CL 16:1_16:1_18:2_18:2

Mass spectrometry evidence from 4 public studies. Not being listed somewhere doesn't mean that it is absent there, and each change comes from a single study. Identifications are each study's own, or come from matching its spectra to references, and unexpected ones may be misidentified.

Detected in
A549 cells (Homo sapiens) [1 study]
A549 cells (Homo sapiens with Rickettsia parkeri) [1 study]
adrenal gland (Mus musculus) [1 study]
liver (Mus musculus) [1 study]

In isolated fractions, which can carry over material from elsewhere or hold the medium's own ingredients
HEK293T cells, mitochondria (Homo sapiens) [1 study]
skeletal muscle, mitochondria (Mus musculus) [1 study]